# I79_010243 (Peroxisomal multifunctional enzyme type 2) in Cricetulus griseus [G3HHY2]

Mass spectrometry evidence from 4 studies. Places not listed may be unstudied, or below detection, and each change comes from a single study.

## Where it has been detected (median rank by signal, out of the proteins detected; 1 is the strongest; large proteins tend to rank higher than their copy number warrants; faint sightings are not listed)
• CHO-K1GS cells | no. 1900 of 4700 (1 study)
• CHO-K1 cells | no. 2400 of 4400 (3 studies, 870 to 2500)

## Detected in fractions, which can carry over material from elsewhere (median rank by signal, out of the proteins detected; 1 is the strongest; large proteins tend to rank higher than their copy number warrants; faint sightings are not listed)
• CHO cells, subcellular fractions pooled | no. 1100 of 4600 (1 study)